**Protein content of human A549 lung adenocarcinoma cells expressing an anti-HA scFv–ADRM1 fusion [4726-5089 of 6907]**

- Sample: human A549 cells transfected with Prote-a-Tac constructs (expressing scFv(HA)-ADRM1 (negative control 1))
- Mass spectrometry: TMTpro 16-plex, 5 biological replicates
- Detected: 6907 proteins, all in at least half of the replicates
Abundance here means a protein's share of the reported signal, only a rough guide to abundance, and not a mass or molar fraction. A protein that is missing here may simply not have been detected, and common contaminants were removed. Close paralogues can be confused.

HELZ (Probable helicase with zinc finger domain): 26 ppm; RWDD4 (RWD domain-containing protein 4): 26 ppm; GPRIN1 (G protein-regulated inducer of neurite outgrowth 1): 26 ppm; ERCC1 (DNA excision repair protein ERCC-1): 26 ppm; SMAD2 (Mothers against decapentaplegic homolog 2): 26 ppm; CEP44 (Centrosomal protein of 44 kDa): 26 ppm; CUL7 (Cullin-7): 26 ppm; ZNF318 (Zinc finger protein 318): 26 ppm; TRIM38 (E3 ubiquitin-protein ligase TRIM38): 26 ppm; ARL6IP6 (ADP-ribosylation factor-like protein 6-interacting protein 6): 26 ppm; TRPM4 (Transient receptor potential cation channel subfamily M member 4): 26 ppm.
SGPP1 (Sphingosine-1-phosphate phosphatase 1): 26 ppm; HMGXB4 (HMG domain-containing protein 4): 26 ppm; ULK3 (Serine/threonine-protein kinase ULK3): 26 ppm; SF3B5 (Splicing factor 3B subunit 5): 26 ppm; ING5 (Inhibitor of growth protein 5): 26 ppm; BCL7B (B-cell CLL/lymphoma 7 protein family member B): 26 ppm; RCC1L (RCC1-like G exchanging factor-like protein): 26 ppm; ATRN (Attractin): 26 ppm; TOP3A (DNA topoisomerase 3-alpha): 26 ppm; PHKA2 (Phosphorylase b kinase regulatory subunit alpha, liver isoform): 26 ppm; GCDH (Glutaryl-CoA dehydrogenase, mitochondrial): 26 ppm.
DR1 (Protein Dr1): 26 ppm; MELK (Maternal embryonic leucine zipper kinase): 26 ppm; AP4M1 (AP-4 complex subunit mu-1): 26 ppm; WDR76 (WD repeat-containing protein 76): 26 ppm; FLVCR1 (Choline/ethanolamine transporter FLVCR1): 26 ppm; IFT25 (Intraflagellar transport protein 25 homolog): 26 ppm; SLC35E1 (Solute carrier family 35 member E1): 26 ppm; PAK1 (Serine/threonine-protein kinase PAK 1): 26 ppm; RINT1 (RAD50-interacting protein 1): 26 ppm; PDE1C (Dual specificity calcium/calmodulin-dependent 3',5'-cyclic nucleotide phosphodiesterase 1C): 25 ppm; UBN1 (Ubinuclein-1): 25 ppm.
SSNA1 (Microtubule nucleation factor SSNA1): 25 ppm; MRPL18 (Large ribosomal subunit protein uL18m): 25 ppm; C1D (Nuclear nucleic acid-binding protein C1D): 25 ppm; RBL2 (Retinoblastoma-like protein 2): 25 ppm; TM9SF1 (Transmembrane 9 superfamily member 1): 25 ppm; JAGN1 (Protein jagunal homolog 1): 25 ppm; SPINT2 (Kunitz-type protease inhibitor 2): 25 ppm; NHSL1 (NHS-like protein 1): 25 ppm; TRAPPC6B (Trafficking protein particle complex subunit 6B): 25 ppm; MEAF6 (Chromatin modification-related protein MEAF6): 25 ppm; MT-ND5 (NADH-ubiquinone oxidoreductase chain 5): 25 ppm.
EAPP (E2F-associated phosphoprotein): 25 ppm; HMG20B (SWI/SNF-related matrix-associated actin-dependent regulator of chromatin subfamily E member 1-related): 25 ppm; MRPS18A (Large ribosomal subunit protein mL66): 25 ppm; GUSB (Beta-glucuronidase): 25 ppm; SLC44A1 (Choline transporter-like protein 1): 25 ppm; PTPMT1 (Phosphatidylglycerophosphatase and protein-tyrosine phosphatase 1): 25 ppm; FGD4 (FYVE, RhoGEF and PH domain-containing protein 4): 25 ppm; NEFM (Neurofilament medium polypeptide): 25 ppm; SLC30A9 (Proton-coupled zinc antiporter SLC30A9, mitochondrial): 25 ppm; CD38 (ADP-ribosyl cyclase/cyclic ADP-ribose hydrolase 1): 25 ppm; CYFIP2 (Cytoplasmic FMR1-interacting protein 2): 25 ppm.
ATXN1 (Ataxin-1): 25 ppm; SKA3 (Spindle and kinetochore-associated protein 3): 25 ppm; HUS1 (Checkpoint protein HUS1): 25 ppm; PPM1H (Protein phosphatase 1H): 25 ppm; PTGR3 (Prostaglandin reductase 3): 25 ppm; WDR89 (WD repeat-containing protein 89): 25 ppm; CCDC186 (Coiled-coil domain-containing protein 186): 25 ppm; NHS (Actin remodeling regulator NHS): 25 ppm; FKBP14 (Peptidyl-prolyl cis-trans isomerase FKBP14): 25 ppm; RNASET2 (Ribonuclease T2): 25 ppm; STRIP1 (Striatin-interacting protein 1): 25 ppm.
UIMC1 (BRCA1-A complex subunit RAP80): 25 ppm; CNTNAP3 (Contactin-associated protein-like 3): 25 ppm; RANBP10 (Ran-binding protein 10): 25 ppm; PHF10 (PHD finger protein 10): 25 ppm; ERI3 (ERI1 exoribonuclease 3): 25 ppm; USP6NL (USP6 N-terminal-like protein): 25 ppm; GTF2H4 (General transcription factor IIH subunit 4): 25 ppm; ISCA2 (Iron-sulfur cluster assembly 2 homolog, mitochondrial): 25 ppm; ICMT (Protein-S-isoprenylcysteine O-methyltransferase): 25 ppm; CDR2L (Cerebellar degeneration-related protein 2-like): 25 ppm; MND1 (Meiotic nuclear division protein 1 homolog): 25 ppm.
RAB24 (Ras-related protein Rab-24): 25 ppm; HIRIP3 (HIRA-interacting protein 3): 25 ppm; PDXP (Chronophin): 25 ppm; LMTK2 (Serine/threonine-protein kinase LMTK2): 25 ppm; MT-ND2 (NADH-ubiquinone oxidoreductase chain 2): 25 ppm; MSRB3 (Methionine-R-sulfoxide reductase B3): 25 ppm; ROBO1 (Roundabout homolog 1): 25 ppm; RHOF (Rho-related GTP-binding protein RhoF): 25 ppm; PNISR (Arginine/serine-rich protein PNISR): 25 ppm; MTFR1 (Mitochondrial fission regulator 1): 25 ppm; TPMT (Thiopurine S-methyltransferase): 24 ppm.
PEX6 (Peroxisomal ATPase PEX6): 24 ppm; GPC1 (Glypican-1): 24 ppm; CENPH (Centromere protein H): 24 ppm; COA6 (Cytochrome c oxidase assembly factor 6 homolog): 24 ppm; RABGEF1 (Rab5 GDP/GTP exchange factor): 24 ppm; RNASEL (2-5A-dependent ribonuclease): 24 ppm; CRYZL1 (Quinone oxidoreductase-like protein 1): 24 ppm; MAPK9 (Mitogen-activated protein kinase 9): 24 ppm; TUBGCP6 (Gamma-tubulin complex component 6): 24 ppm; BRCC3 (Lys-63-specific deubiquitinase BRCC36): 24 ppm; CD81 (CD81 antigen): 24 ppm.
GHDC (GH3 domain-containing protein): 24 ppm; INSR (Insulin receptor): 24 ppm; PIAS1 (E3 SUMO-protein ligase PIAS1): 24 ppm; CASTOR2 (Cytosolic arginine sensor for mTORC1 subunit 2): 24 ppm; CASP6 (Caspase-6): 24 ppm; SPC25 (Kinetochore protein Spc25): 24 ppm; USP32 (Ubiquitin carboxyl-terminal hydrolase 32): 24 ppm; ICE1 (Little elongation complex subunit 1): 24 ppm; KTI12 (Protein KTI12 homolog): 24 ppm; MT-ATP6 (ATP synthase F(0) complex subunit a): 24 ppm; XPO6 (Exportin-6): 24 ppm.
FBXW11 (F-box/WD repeat-containing protein 11): 24 ppm; MOCS2 (Molybdopterin synthase catalytic subunit): 24 ppm; NOTCH3 (Neurogenic locus notch homolog protein 3): 24 ppm; CCDC134 (Coiled-coil domain-containing protein 134): 24 ppm; FNTB (Protein farnesyltransferase subunit beta): 24 ppm; RABL2A (Rab-like protein 2A): 24 ppm; TUSC3 (Dolichyl-diphosphooligosaccharide--protein glycosyltransferase subunit TUSC3): 24 ppm; MARF1 (Meiosis regulator and mRNA stability factor 1): 24 ppm; TMEM115 (Transmembrane protein 115): 24 ppm; SIPA1L1 (Signal-induced proliferation-associated 1-like protein 1): 24 ppm; CAV2 (Caveolin-2): 24 ppm.
RBPJ (Recombining binding protein suppressor of hairless): 24 ppm; ATP9A (Probable phospholipid-transporting ATPase IIA): 24 ppm; NEK3 (Serine/threonine-protein kinase Nek3): 24 ppm; DHX33 (ATP-dependent RNA helicase DHX33): 24 ppm; TSSC4 (U5 small nuclear ribonucleoprotein TSSC4): 24 ppm; SDCBP (Syntenin-1): 24 ppm; OSMR (Oncostatin-M-specific receptor subunit beta): 24 ppm; POGK (Pogo transposable element with KRAB domain): 24 ppm; VPS39 (Vam6/Vps39-like protein): 24 ppm; NSMAF (Protein FAN): 24 ppm; RNF123 (E3 ubiquitin-protein ligase RNF123): 24 ppm.
DOCK11 (Dedicator of cytokinesis protein 11): 24 ppm; NAA30 (N-alpha-acetyltransferase 30): 24 ppm; ZNF148 (Zinc finger protein 148): 24 ppm; SELENOS (Selenoprotein S): 24 ppm; UBN2 (Ubinuclein-2): 24 ppm; NFAT5 (Nuclear factor of activated T-cells 5): 24 ppm; SLC7A1 (High affinity cationic amino acid transporter 1): 24 ppm; SPTBN2 (Spectrin beta chain, non-erythrocytic 2): 24 ppm; ZNHIT6 (Box C/D snoRNA protein 1): 24 ppm; CLASRP (CLK4-associating serine/arginine rich protein): 24 ppm; RDH13 (Retinol dehydrogenase 13): 24 ppm.
TAF7 (Transcription initiation factor TFIID subunit 7): 24 ppm; TMLHE (Trimethyllysine dioxygenase, mitochondrial): 24 ppm; TNRC6B (Trinucleotide repeat-containing gene 6B protein): 24 ppm; ARMC8 (Armadillo repeat-containing protein 8): 24 ppm; PARVB (Beta-parvin): 24 ppm; CAMKMT (Calmodulin-lysine N-methyltransferase): 24 ppm; GPR107 (Protein GPR107): 24 ppm; KIF18B (Kinesin-like protein KIF18B): 24 ppm; NDUFB11 (NADH dehydrogenase [ubiquinone] 1 beta subcomplex subunit 11, mitochondrial): 24 ppm; RCOR3 (REST corepressor 3): 24 ppm; FAM76B (Protein FAM76B): 24 ppm.
SIGMAR1 (Sigma non-opioid intracellular receptor 1): 24 ppm; TNIP1 (TNFAIP3-interacting protein 1): 23 ppm; HSPG2 (Basement membrane-specific heparan sulfate proteoglycan core protein): 23 ppm; USP42 (Ubiquitin carboxyl-terminal hydrolase 42): 23 ppm; MTRR (Methionine synthase reductase): 23 ppm; PET100 (Protein PET100 homolog, mitochondrial): 23 ppm; PRKD2 (Serine/threonine-protein kinase D2): 23 ppm; EPB41 (Protein 4.1): 23 ppm; PGK2 (Phosphoglycerate kinase 2): 23 ppm; ACOT8 (Acyl-coenzyme A thioesterase 8): 23 ppm; FHIP2A (FHF complex subunit HOOK interacting protein 2A): 23 ppm.
CNOT6L (CCR4-NOT transcription complex subunit 6-like): 23 ppm; NPEPL1 (Probable aminopeptidase NPEPL1): 23 ppm; EXT2 (Exostosin-2): 23 ppm; COL3A1 (Collagen alpha-1(III) chain): 23 ppm; TFE3 (Transcription factor E3): 23 ppm; ZMYND11 (Zinc finger MYND domain-containing protein 11): 23 ppm; PISD (Phosphatidylserine decarboxylase proenzyme, mitochondrial): 23 ppm; CTSS (Cathepsin S): 23 ppm; NFXL1 (NF-X1-type zinc finger protein NFXL1): 23 ppm; ASB9 (Ankyrin repeat and SOCS box protein 9): 23 ppm; ATRIP (ATR-interacting protein): 23 ppm.
CGAS (Cyclic GMP-AMP synthase): 23 ppm; GK (Glycerol kinase): 23 ppm; TMEM30A (Cell cycle control protein 50A): 23 ppm; CEP250 (Centrosome-associated protein CEP250): 23 ppm; PPP4R3B (Serine/threonine-protein phosphatase 4 regulatory subunit 3B): 23 ppm; MINDY3 (Ubiquitin carboxyl-terminal hydrolase MINDY-3): 23 ppm; KIAA2013 (Uncharacterized protein KIAA2013): 23 ppm; NCAPH2 (Condensin-2 complex subunit H2): 23 ppm; MTFMT (Methionyl-tRNA formyltransferase, mitochondrial): 23 ppm; TJAP1 (Tight junction-associated protein 1): 23 ppm; NAB1 (NGFI-A-binding protein 1): 23 ppm.
ENTPD6 (Ectonucleoside triphosphate diphosphohydrolase 6): 23 ppm; EDEM3 (ER degradation-enhancing alpha-mannosidase-like protein 3): 23 ppm; GTPBP8 (GTP-binding protein 8): 23 ppm; CXXC1 (CXXC-type zinc finger protein 1): 23 ppm; CENPS (Centromere protein S): 23 ppm; PPP3CB (Serine/threonine-protein phosphatase 2B catalytic subunit beta isoform): 23 ppm; KIAA1191 (Putative monooxygenase p33MONOX): 23 ppm; TAOK2 (Serine/threonine-protein kinase TAO2): 23 ppm; VTI1B (Vesicle transport through interaction with t-SNAREs homolog 1B): 23 ppm; ARSA (Arylsulfatase A): 23 ppm; MTG1 (Mitochondrial ribosome-associated GTPase 1): 23 ppm.
NSMCE2 (E3 SUMO-protein ligase NSE2): 23 ppm; MCEE (Methylmalonyl-CoA epimerase, mitochondrial): 23 ppm; QPRT (Nicotinate-nucleotide pyrophosphorylase [carboxylating]): 23 ppm; MEF2D (Myocyte-specific enhancer factor 2D): 23 ppm; SH3RF1 (E3 ubiquitin-protein ligase SH3RF1): 23 ppm; KAT2A (Histone acetyltransferase KAT2A): 23 ppm; ABHD6 (Monoacylglycerol lipase ABHD6): 23 ppm; IRS2 (Insulin receptor substrate 2): 23 ppm; BABAM2 (BRISC and BRCA1-A complex member 2): 23 ppm; GAL3ST1 (Galactosylceramide sulfotransferase): 23 ppm; ATF7IP (Activating transcription factor 7-interacting protein 1): 23 ppm.
NUDT3 (Diphosphoinositol polyphosphate phosphohydrolase 1): 23 ppm; CROT (Peroxisomal carnitine O-octanoyltransferase): 23 ppm; YEATS4 (YEATS domain-containing protein 4): 23 ppm; CTSH (Pro-cathepsin H): 23 ppm; ERCC3 (General transcription and DNA repair factor IIH helicase/translocase subunit XPB): 23 ppm; C6orf47 (Uncharacterized protein C6orf47): 23 ppm; TMED1 (Transmembrane emp24 domain-containing protein 1): 23 ppm; ZNF687 (Zinc finger protein 687): 23 ppm; MIS18BP1 (Mis18-binding protein 1): 23 ppm; SCAPER (S phase cyclin A-associated protein in the endoplasmic reticulum): 23 ppm; ITPR2 (Inositol 1,4,5-trisphosphate-gated calcium channel ITPR2): 23 ppm.
TMUB1 (Transmembrane and ubiquitin-like domain-containing protein 1): 23 ppm; WIPF1 (WAS/WASL-interacting protein family member 1): 23 ppm; ZNHIT2 (Zinc finger HIT domain-containing protein 2): 23 ppm; RIC8B (Chaperone Ric-8B): 23 ppm; YJU2 (Splicing factor YJU2): 22 ppm; LENG1 (Leukocyte receptor cluster member 1): 22 ppm; DNASE2 (Deoxyribonuclease-2-alpha): 22 ppm; FUCA2 (Plasma alpha-L-fucosidase): 22 ppm; SDC1 (Syndecan-1): 22 ppm; TXNL4B (Thioredoxin-like protein 4B): 22 ppm; HOMER1 (Homer protein homolog 1): 22 ppm.
CWF19L2 (CWF19-like protein 2): 22 ppm; GTSE1 (G2 and S phase-expressed protein 1): 22 ppm; AGPAT3 (1-acyl-sn-glycerol-3-phosphate acyltransferase gamma): 22 ppm; TWNK (Twinkle mtDNA helicase): 22 ppm; SPCS1 (Signal peptidase complex subunit 1): 22 ppm; PNPLA8 (Calcium-independent phospholipase A2-gamma): 22 ppm; MRPS33 (Small ribosomal subunit protein mS33): 22 ppm; CMC1 (COX assembly mitochondrial protein homolog): 22 ppm; TGFBRAP1 (Transforming growth factor-beta receptor-associated protein 1): 22 ppm; COL12A1 (Collagen alpha-1(XII) chain): 22 ppm; NANP (N-acylneuraminate-9-phosphatase): 22 ppm.
GLTP (Glycolipid transfer protein): 22 ppm; USH1C (Harmonin): 22 ppm; LPCAT4 (Lysophospholipid acyltransferase LPCAT4): 22 ppm; SLC25A22 (Mitochondrial glutamate carrier 1): 22 ppm; FA2H (Fatty acid 2-hydroxylase): 22 ppm; SEPTIN5 (Septin-5): 22 ppm; LAMTOR3 (Ragulator complex protein LAMTOR3): 22 ppm; IMPA2 (Inositol monophosphatase 2): 22 ppm; UBE2J1 (Ubiquitin-conjugating enzyme E2 J1): 22 ppm; CENPC (Centromere protein C): 22 ppm; ATXN3 (Ataxin-3): 22 ppm.
TNFRSF10A (Tumor necrosis factor receptor superfamily member 10A): 22 ppm; MTFR1L (Mitochondrial fission regulator 1-like): 22 ppm; BCL3 (B-cell lymphoma 3 protein): 22 ppm; HDAC3 (Histone deacetylase 3): 22 ppm; RECQL4 (ATP-dependent DNA helicase Q4): 22 ppm; CLYBL (Citramalyl-CoA lyase, mitochondrial): 22 ppm; BRMS1L (Breast cancer metastasis-suppressor 1-like protein): 22 ppm; NUDT15 (Nucleotide triphosphate diphosphatase NUDT15): 22 ppm; SARAF (Store-operated calcium entry-associated regulatory factor): 22 ppm; ATP8B1 (Phospholipid-transporting ATPase IC): 22 ppm; ABTB3 (Ankyrin repeat- and BTB/POZ domain-containing protein 3): 22 ppm.
RMND1 (Required for meiotic nuclear division protein 1 homolog): 22 ppm; SNX7 (Sorting nexin-7): 22 ppm; MRM2 (rRNA methyltransferase 2, mitochondrial): 22 ppm; CAMKK2 (Calcium/calmodulin-dependent protein kinase kinase 2): 22 ppm; CCNY (Cyclin-Y): 22 ppm; VANGL1 (Vang-like protein 1): 22 ppm; CSTF2T (Cleavage stimulation factor subunit 2 tau variant): 22 ppm; MYO5C (Unconventional myosin-Vc): 22 ppm; ZCCHC9 (Zinc finger CCHC domain-containing protein 9): 22 ppm; LIG4 (DNA ligase 4): 22 ppm; TRUB2 (Pseudouridylate synthase TRUB2, mitochondrial): 22 ppm.
LXN (Latexin): 22 ppm; CINP (Cyclin-dependent kinase 2-interacting protein): 22 ppm; TLK1 (Serine/threonine-protein kinase tousled-like 1): 22 ppm; RDH10 (Retinol dehydrogenase 10): 22 ppm; ZMIZ1 (Zinc finger MIZ domain-containing protein 1): 22 ppm; PHLPP1 (PH domain leucine-rich repeat-containing protein phosphatase 1): 22 ppm; ZFPL1 (Zinc finger protein-like 1): 22 ppm; TMEM41A (Transmembrane protein 41A): 22 ppm; KMT2B (Histone-lysine N-methyltransferase 2B): 22 ppm; CAAP1 (Caspase activity and apoptosis inhibitor 1): 22 ppm; WBP4 (WW domain-binding protein 4): 22 ppm.
L1RE1 (LINE-1 retrotransposable element ORF1 protein): 22 ppm; PPP1R14A (Protein phosphatase 1 regulatory subunit 14A): 22 ppm; ING4 (Inhibitor of growth protein 4): 22 ppm; RPE (Ribulose-phosphate 3-epimerase): 21 ppm; VPS72 (Vacuolar protein sorting-associated protein 72 homolog): 21 ppm; SNX15 (Sorting nexin-15): 21 ppm; EXOSC4 (Exosome complex component RRP41): 21 ppm; CLCN3 (H(+)/Cl(-) exchange transporter 3): 21 ppm; TSC1 (Hamartin): 21 ppm; PSMC3IP (Homologous-pairing protein 2 homolog): 21 ppm; TRABD (TraB domain-containing protein): 21 ppm.
NDUFA3 (NADH dehydrogenase [ubiquinone] 1 alpha subcomplex subunit 3): 21 ppm; S100P (Protein S100-P): 21 ppm; PLCD3 (1-phosphatidylinositol 4,5-bisphosphate phosphodiesterase delta-3): 21 ppm; LRRC20 (Leucine-rich repeat-containing protein 20): 21 ppm; GPN1 (GPN-loop GTPase 1): 21 ppm; PTK7 (Inactive tyrosine-protein kinase 7): 21 ppm; RBIS (Ribosomal biogenesis factor): 21 ppm; GSTCD (Glutathione S-transferase C-terminal domain-containing protein): 21 ppm; WDR73 (Integrator complex assembly factor WDR73): 21 ppm; DOCK9 (Dedicator of cytokinesis protein 9): 21 ppm; HGSNAT (Heparan-alpha-glucosaminide N-acetyltransferase): 21 ppm.
TSEN54 (tRNA-splicing endonuclease subunit Sen54): 21 ppm; STARD3NL (STARD3 N-terminal-like protein): 21 ppm; COMTD1 (Catechol O-methyltransferase domain-containing protein 1): 21 ppm; NOVA1 (RNA-binding protein Nova-1): 21 ppm; MGMT (Methylated-DNA--protein-cysteine methyltransferase): 21 ppm; ELP4 (Elongator complex protein 4): 21 ppm; R3HCC1L (Coiled-coil domain-containing protein R3HCC1L): 21 ppm; SIRT6 (NAD-dependent protein deacylase sirtuin-6): 21 ppm; STEAP2 (Metalloreductase STEAP2): 21 ppm; KHK (Ketohexokinase): 21 ppm; MRGBP (MRG/MORF4L-binding protein): 21 ppm.
CD59 (CD59 glycoprotein): 21 ppm; NUDT14 (Uridine diphosphate glucose pyrophosphatase NUDT14): 21 ppm; RPS6KA5 (Ribosomal protein S6 kinase alpha-5): 21 ppm; FAM3A (Protein FAM3A): 21 ppm; NCOA6 (Nuclear receptor coactivator 6): 21 ppm; POGLUT1 (Protein O-glucosyltransferase 1): 21 ppm; NCAPD3 (Condensin-2 complex subunit D3): 21 ppm; KCTD3 (BTB/POZ domain-containing protein KCTD3): 21 ppm; LRCH4 (Leucine-rich repeat and calponin homology domain-containing protein 4): 21 ppm; RAPGEF1 (Rap guanine nucleotide exchange factor 1): 21 ppm; SNX11 (Sorting nexin-11): 21 ppm.
URGCP (Up-regulator of cell proliferation): 21 ppm; RNF126 (E3 ubiquitin-protein ligase RNF126): 21 ppm; TMEM131 (Transmembrane protein 131): 21 ppm; GTPBP3 (5-taurinomethyluridine-[tRNA] synthase subunit GTPB3, mitochondrial): 21 ppm; CHAC2 (Glutathione-specific gamma-glutamylcyclotransferase 2): 21 ppm; GJA1 (Gap junction alpha-1 protein): 21 ppm; MRPS12 (Small ribosomal subunit protein uS12m): 21 ppm; CXorf38 (Uncharacterized protein CXorf38): 21 ppm; TBC1D22A (TBC1 domain family member 22A): 21 ppm; PRKRA (Interferon-inducible double-stranded RNA-dependent protein kinase activator A): 21 ppm; SLC38A2 (Sodium-coupled neutral amino acid symporter 2): 21 ppm.
SLC39A6 (Zinc transporter ZIP6): 21 ppm; SMYD3 (Histone-lysine N-methyltransferase SMYD3): 21 ppm; LENG9 (Leukocyte receptor cluster member 9): 21 ppm; GABRB3 (Gamma-aminobutyric acid receptor subunit beta-3): 21 ppm; COL5A2 (Collagen alpha-2(V) chain): 21 ppm; PLEKHA7 (Pleckstrin homology domain-containing family A member 7): 21 ppm; GALT (Galactose-1-phosphate uridylyltransferase): 21 ppm; WDR59 (GATOR2 complex protein WDR59): 21 ppm; LYSMD2 (LysM and putative peptidoglycan-binding domain-containing protein 2): 21 ppm; UCKL1 (Uridine-cytidine kinase-like 1): 21 ppm; MBOAT2 (Membrane-bound glycerophospholipid O-acyltransferase 2): 21 ppm.
MX2 (Interferon-induced GTP-binding protein Mx2): 21 ppm; VPS26C (Vacuolar protein sorting-associated protein 26C): 21 ppm; DCAF6 (DDB1- and CUL4-associated factor 6): 21 ppm; PRKCI (Protein kinase C iota type): 21 ppm; DIAPH3 (Protein diaphanous homolog 3): 21 ppm; SGSH (N-sulphoglucosamine sulphohydrolase): 21 ppm; LRRC8C (Volume-regulated anion channel subunit LRRC8C): 20 ppm; PI4KB (Phosphatidylinositol 4-kinase beta): 20 ppm; ZNF185 (Zinc finger protein 185): 20 ppm; DAG1 (Dystroglycan 1): 20 ppm; UBQLN2 (Ubiquilin-2): 20 ppm.
COX20 (Cytochrome c oxidase assembly protein COX20, mitochondrial): 20 ppm.